Macaca fascicularis PTPRZ1 (protein-tyrosine-phosphatase) [A0A2K5V3Y0]

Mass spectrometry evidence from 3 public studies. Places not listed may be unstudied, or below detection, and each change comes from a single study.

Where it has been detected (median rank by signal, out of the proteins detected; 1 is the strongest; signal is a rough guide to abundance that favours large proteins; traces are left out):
cerebral cortex	no. 210 of 5300 (1 study)
cerebrospinal fluid	no. 160 of 640 (1 study)
spinal cord	no. 520 of 5200 (1 study)

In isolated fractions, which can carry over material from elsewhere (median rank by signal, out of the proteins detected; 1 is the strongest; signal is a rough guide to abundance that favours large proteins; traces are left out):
cerebral cortex, synaptosomes	no. 490 of 7900 (1 study)